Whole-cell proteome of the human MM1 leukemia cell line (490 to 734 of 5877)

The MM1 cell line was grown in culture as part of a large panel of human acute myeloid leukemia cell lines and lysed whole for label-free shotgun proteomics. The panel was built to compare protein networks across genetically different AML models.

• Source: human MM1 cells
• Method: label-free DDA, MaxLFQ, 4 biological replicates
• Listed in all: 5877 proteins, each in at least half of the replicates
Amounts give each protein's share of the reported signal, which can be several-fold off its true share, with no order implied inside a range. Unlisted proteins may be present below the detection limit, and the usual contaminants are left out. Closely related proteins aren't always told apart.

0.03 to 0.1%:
• ATP-binding cassette sub-family E member 1 (ABCE1)
• 3-ketoacyl-CoA thiolase, mitochondrial (ACAA2)
• Acetyl-CoA acetyltransferase, cytosolic (ACAT2)
• Apoptotic chromatin condensation inducer 1 (ACIN1)
• Mitochondrial inner membrane m-AAA protease component AFG3L2 (AFG3L2)
• Activator of 90 kDa heat shock protein ATPase homolog 1 (AHSA1)
• 4-trimethylaminobutyraldehyde dehydrogenase (ALDH9A1)
• Fructose-bisphosphate aldolase C (ALDOC)
• Acidic leucine-rich nuclear phosphoprotein 32 family member B (ANP32B)
• Annexin A7 (ANXA7)
• Rho GTPase-activating protein 45 (ARHGAP45)
• Rho guanine nucleotide exchange factor 2 (ARHGEF2)
• Atlastin-3 (ATL3)
• ATP synthase F(1) complex subunit gamma, mitochondrial (ATP5F1C)
• ATP synthase peripheral stalk subunit b, mitochondrial (ATP5PB)
• ATP synthase peripheral stalk subunit OSCP, mitochondrial (ATP5PO)
• B-cell receptor-associated protein 31 (BCAP31)
• Bcl-2-associated transcription factor 1 (BCLAF1)
• eIF5-mimic protein 1 (BZW2)
• Caprin-1 (CAPRIN1)
• F-actin-capping protein subunit alpha-2 (CAPZA2)
• Chromobox protein homolog 3 (CBX3)
• MICOS complex subunit MIC19 (CHCHD3)
• CCHC-type zinc finger nucleic acid binding protein (CNBP)
• Procollagen galactosyltransferase 1 (COLGALT1)
• Coatomer subunit beta' (COPB2)
• Coatomer subunit gamma-1 (COPG1)
• Coronin-7 (CORO7)
• Cytochrome c oxidase subunit 5A, mitochondrial (COX5A)
• Cold shock domain-containing protein E1 (CSDE1)
• Cystatin-B (CSTB)
• CTP synthase 1 (CTPS1)
• Dipeptidyl peptidase 1 (CTSC)
• Cathepsin D (CTSD)
• NADH-cytochrome b5 reductase 3 (CYB5R3)
• Cytochrome c1, heme protein, mitochondrial (CYC1)
• CYFIP-related Rac1 interactor B (CYRIB)
• Acyl-CoA-binding protein (DBI)
• Drebrin-like protein (DBNL)
• Dihydrolipoyl dehydrogenase, mitochondrial (DLD)
• DnaJ homolog subfamily A member 1 (DNAJA1)
• DnaJ homolog subfamily C member 8 (DNAJC8)
• Dynamin-1-like protein (DNM1L)
• DNA (cytosine-5)-methyltransferase 1 (DNMT1)
• Dedicator of cytokinesis protein 2 (DOCK2)
• Dedicator of cytokinesis protein 8 (DOCK8)
• Thymidylate kinase (DTYMK)
• EF-hand domain-containing protein D2 (EFHD2)
• Eukaryotic translation initiation factor 2 subunit 1 (EIF2S1)
• Eukaryotic translation initiation factor 2 subunit 2 (EIF2S2)
• Eukaryotic translation initiation factor 2 subunit 3 (EIF2S3/EIF2S3B)
• Eukaryotic translation initiation factor 3 subunit B (EIF3B)
• Eukaryotic translation initiation factor 3 subunit F (EIF3F)
• Eukaryotic translation initiation factor 3 subunit J (EIF3J)
• Eukaryotic translation initiation factor 4H (EIF4H)
• Eukaryotic translation initiation factor 5B (EIF5B)
• ELAV-like protein 1 (ELAVL1)
• Enhancer of rudimentary homolog (ERH)
• Extended synaptotagmin-2 (ESYT2)
• Electron transfer flavoprotein subunit beta (ETFB)
• Fumarylacetoacetase (FAH)
• Phenylalanine--tRNA ligase beta subunit (FARSB)
• rRNA 2'-O-methyltransferase fibrillarin (FBL)
• Farnesyl pyrophosphate synthase (FDPS)
• Flap endonuclease 1 (FEN1)
• Fermitin family homolog 3 (FERMT3)
• Ras GTPase-activating protein-binding protein 2 (G3BP2)
• Glycine--tRNA ligase (GARS1)
• 1,4-alpha-glucan-branching enzyme (GBE1)
• Guanine nucleotide-binding protein G(I)/G(S)/G(T) subunit beta-1 (GNB1)
• Eukaryotic peptide chain release factor GTP-binding subunit ERF3A (GSPT1)
• Glutathione reductase, mitochondrial (GSR)
• General transcription factor II-I (GTF2I)
• Histone H3.3 (H3-3A)
• Histone H3.1 (H3C1)
• Hydroxyacyl-coenzyme A dehydrogenase, mitochondrial (HADH)
• Vigilin (HDLBP)
• Adenosine 5'-monophosphoramidase HINT1 (HINT1)
• Hexokinase-1 (HK1)
• Heterogeneous nuclear ribonucleoprotein H3 (HNRNPH3)
• Heterogeneous nuclear ribonucleoprotein U-like protein 1 (HNRNPUL1)
• Heterochromatin protein 1-binding protein 3 (HP1BP3)
• Intercellular adhesion molecule 3 (ICAM3)
• Insulin-like growth factor 2 mRNA-binding protein 2 (IGF2BP2)
• Interleukin enhancer-binding factor 2 (ILF2)
• Integrin beta-1 (ITGB1)
• Kinesin-1 heavy chain (KIF5B)
• Kinectin (KTN1)
• Lysosome-associated membrane glycoprotein 2 (LAMP2)
• Cytosol aminopeptidase (LAP3)
• Protein ERGIC-53 (LMAN1)
• Lamin-B2 (LMNB2)
• Acyl-protein thioesterase 1 (LYPLA1)
• Microtubule actin crosslinking factor 1 (MACF1)
• Mesencephalic astrocyte-derived neurotrophic factor (MANF)
• Microtubule-associated protein (MAP4)
• Microtubule-associated protein RP/EB family member 1 (MAPRE1)
• Methionine--tRNA ligase, cytoplasmic (MARS1)
• S-adenosylmethionine synthase isoform type-2 (MAT2A)
• Unconventional myosin-If (MYO1F)
• N-alpha-acetyltransferase 15, NatA auxiliary subunit (NAA15)
• Nascent polypeptide-associated complex subunit alpha, muscle-specific form (NACA)
• Alpha-soluble NSF attachment protein (NAPA)
• NADH dehydrogenase [ubiquinone] iron-sulfur protein 3, mitochondrial (NDUFS3)
• Nucleolar protein 56 (NOP56)
• NPC intracellular cholesterol transporter 2 (NPC2)
• Puromycin-sensitive aminopeptidase (NPEPPS)
• Nucleobindin-2 (NUCB2)
• Cleavage and polyadenylation specificity factor subunit 5 (NUDT21)
• Dynamin-like GTPase OPA1, mitochondrial (OPA1)
• Ubiquitin thioesterase OTUB1 (OTUB1)
• Protein kinase C and casein kinase substrate in neurons protein 2 (PACSIN2)
• Sister chromatid cohesion protein PDS5 homolog B (PDS5B)
• Platelet endothelial cell adhesion molecule (PECAM1)
• ATP-dependent 6-phosphofructokinase, liver type (PFKL)
• 6-phosphogluconolactonase (PGLS)
• Phosphopentomutase (PGM2)
• Purine nucleoside phosphorylase (PNP)
• Prolyl endopeptidase (PREP)
• Pre-mRNA-processing factor 19 (PRPF19)
• Prosaposin (PSAP)
• PC4 and SFRS1-interacting protein (PSIP1)
• Proteasome subunit alpha type-3 (PSMA3)
• Proteasome subunit beta type-2 (PSMB2)
• Proteasome subunit beta type-8 (PSMB8)
• 26S proteasome regulatory subunit 4 (PSMC1)
• 26S proteasome regulatory subunit 6B (PSMC4)
• 26S proteasome regulatory subunit 10B (PSMC6)
• 26S proteasome non-ATPase regulatory subunit 1 (PSMD1)
• 26S proteasome non-ATPase regulatory subunit 13 (PSMD13)
• 26S proteasome non-ATPase regulatory subunit 3 (PSMD3)
• 26S proteasome non-ATPase regulatory subunit 7 (PSMD7)
• Receptor-type tyrosine-protein phosphatase C (PTPRC)
• Ras-related protein Rab-2A (RAB2A)
• RNA-binding protein Raly (RALY)
• Ran GTPase-activating protein 1 (RANGAP1)
• RNA-binding protein 14 (RBM14)
• Large ribosomal subunit protein eL27 (RPL27)
• Large ribosomal subunit protein eL31 (RPL31)
• Large ribosomal subunit protein eL32 (RPL32)
• Large ribosomal subunit protein eL34 (RPL34)
• Large ribosomal subunit protein uL6 (RPL9)
• Small ribosomal subunit protein uS19 (RPS15)
• Small ribosomal subunit protein eS21 (RPS21)
• Small ribosomal subunit protein uS12 (RPS23)
• Ribosomal L1 domain-containing protein 1 (RSL1D1)
• Reticulon-4 (RTN4)
• RuvB-like 2 (RUVBL2)
• Protein S100-A6 (S100A6)
• Sterol carrier protein 2 (SCP2)
• Succinate dehydrogenase [ubiquinone] flavoprotein subunit, mitochondrial (SDHA)
• Protein transport protein Sec23B (SEC23B)
• Protein transport protein Sec31A (SEC31A)
• Splicing factor 3A subunit 3 (SF3A3)
• S-phase kinase-associated protein 1 (SKP1)
• Amino acid transporter heavy chain SLC3A2 (SLC3A2)
• SRA stem-loop-interacting RNA-binding protein, mitochondrial (SLIRP)
• SWI/SNF-related matrix-associated actin-dependent regulator of chromatin subfamily A member 5 (SMARCA5)
• SWI/SNF complex subunit SMARCC2 (SMARCC2)
• Structural maintenance of chromosomes protein 1A (SMC1A)
• Structural maintenance of chromosomes protein 4 (SMC4)
• Structural maintenance of chromosomes flexible hinge domain-containing protein 1 (SMCHD1)
• U1 small nuclear ribonucleoprotein 70 kDa (SNRNP70)
• Nuclear autoantigen Sp-100 (SP100)
• Signal recognition particle 14 kDa protein (SRP14)
• Serine/arginine repetitive matrix protein 2 (SRRM2)
• Serine/arginine-rich splicing factor 2 (SRSF2)
• FACT complex subunit SSRP1 (SSRP1)
• Serine-threonine kinase receptor-associated protein (STRAP)
• Dolichyl-diphosphooligosaccharide--protein glycosyltransferase subunit STT3A (STT3A)
• Activated RNA polymerase II transcriptional coactivator p15 (SUB1)
• Small ubiquitin-related modifier 2 (SUMO2)
• Threonine--tRNA ligase 1, cytoplasmic (TARS1)
• Tubulin-specific chaperone A (TBCA)
• Very-long-chain enoyl-CoA reductase (TECR)
• Transferrin receptor protein 1 (TFRC)
• Transmembrane emp24 domain-containing protein 10 (TMED10)
• Thioredoxin-related transmembrane protein 1 (TMX1)
• Transportin-1 (TNPO1)
• Torsin-1A-interacting protein 1 (TOR1AIP1)
• Tumor protein D54 (TPD52L2)
• Tropomyosin alpha-4 chain (TPM4)
• Tripeptidyl-peptidase 1 (TPP1)
• Heat shock protein 75 kDa, mitochondrial (TRAP1)
• Translin (TSN)
• Tubulin--tyrosine ligase-like protein 12 (TTLL12)
• Tubulin beta-6 chain (TUBB6)
• Thioredoxin-like protein 1 (TXNL1)
• Splicing factor U2AF 65 kDa subunit (U2AF2)
• SUMO-activating enzyme subunit 2 (UBA2)
• SUMO-conjugating enzyme UBC9 (UBE2I)
• Ubiquitin-conjugating enzyme E2 N (UBE2N)
• Ubiquitin-conjugating enzyme E2 variant 1 (UBE2V1)
• E3 ubiquitin-protein ligase UBR4 (UBR4)
• Protein unc-13 homolog D (UNC13D)
• Regulator of nonsense transcripts 1 (UPF1)
• Ubiquitin carboxyl-terminal hydrolase 14 (USP14)
• Non-selective voltage-gated ion channel VDAC3 (VDAC3)
• 14-3-3 protein eta (YWHAH)

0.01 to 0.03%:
• Double-stranded RNA-specific adenosine deaminase (ADAR)
• Apoptosis-inducing factor 1, mitochondrial (AIFM1)
• THO complex subunit 4 (ALYREF)
• AP-2 complex subunit alpha-1 (AP2A1)
• ATPase family AAA domain-containing protein 3A (ATAD3A)
• ATPase inhibitor, mitochondrial (ATP5IF1)
• Biliverdin reductase A (BLVRA)
• eIF5-mimic protein 2 (BZW1)
• Chromobox protein homolog 5 (CBX5)
• Cell division cycle and apoptosis regulator protein 1 (CCAR1)
• HLA class II histocompatibility antigen gamma chain (CD74)
• Hsp90 co-chaperone Cdc37 (CDC37)
• Cyclin-dependent kinase 1 (CDK1)
• Dipeptidyl peptidase 3 (DPP3)
• Eukaryotic translation initiation factor 3 subunit I (EIF3I)
• Peptidyl-prolyl cis-trans isomerase FKBP3 (FKBP3)
• Tissue alpha-L-fucosidase (FUCA1)
• Glutamine amidotransferase-like class 1 domain-containing protein 3, mitochondrial (GATD3)
• Lactoylglutathione lyase (GLO1)
• Glyoxylate reductase/hydroxypyruvate reductase (GRHPR)
• Host cell factor 1 (HCFC1)
• Isocitrate dehydrogenase [NAD] subunit alpha, mitochondrial (IDH3A)
• Cation-independent mannose-6-phosphate receptor (IGF2R)
• Importin-4 (IPO4)
• Leucine-rich repeat flightless-interacting protein 1 (LRRFIP1)
• NAD-dependent malic enzyme, mitochondrial (ME2)
• RNA cytidine acetyltransferase (NAT10)
• Nuclear pore complex protein Nup93 (NUP93)
• Protein phosphatase 1G (PPM1G)
• Protein PRRC2C (PRRC2C)
• Proteasome subunit alpha type-2 (PSMA2)
• 26S proteasome regulatory subunit 7 (PSMC2)
• 26S proteasome non-ATPase regulatory subunit 6 (PSMD6)
• UV excision repair protein RAD23 homolog B (RAD23B)
• DNA repair protein RAD50 (RAD50)
• Rap1 GTPase-GDP dissociation stimulator 1 (RAP1GDS1)
• Large ribosomal subunit protein eL21 (RPL21)
• Large ribosomal subunit protein eL29 (RPL29)
• Large ribosomal subunit protein eL33 (RPL35A)
• Small ribosomal subunit protein eS28 (RPS28)
• Septin-2 (SEPTIN2)
• Septin-7 (SEPTIN7)
• Signal recognition particle subunit SRP68 (SRP68)
• Transformer-2 protein homolog beta (TRA2B)
• UBX domain-containing protein 7 (UBXN7)
• Vacuolar protein sorting-associated protein 4B (VPS4B)